Title: TNFSF14 Tumor necrosis factor ligand superfamily member 14 in Homo sapiens [O43557]

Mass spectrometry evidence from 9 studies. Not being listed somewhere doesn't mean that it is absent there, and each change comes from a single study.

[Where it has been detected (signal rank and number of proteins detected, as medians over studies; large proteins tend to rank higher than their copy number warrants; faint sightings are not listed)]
CD4+ T cells | rank 2800 of 7700 (1 study)
T cells | rank 2200 of 4000 (1 study)
blood neutrophils | rank 2900 of 4400 (4 studies, 2100 to 3200)

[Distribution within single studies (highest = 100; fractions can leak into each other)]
TALL-104 cells 100, CCRF-SB cells 81, COG-LL-356h cells 59, COG-LL-332h cells 40, down to PF-382 cells 6

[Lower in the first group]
IL-2 expanded human MAIT cells isolated from blood and cultured | stimulation (anti-CD3/CD28, IL-12, IL-18, 18 h) vs IL-2 only | 2.1-fold (n=4)

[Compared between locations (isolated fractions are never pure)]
Homo sapiens cell surface | RS4;11 B-ALL cells vs EBV B lymphoblastoid cells | quantified only in EBV B cells (n=3)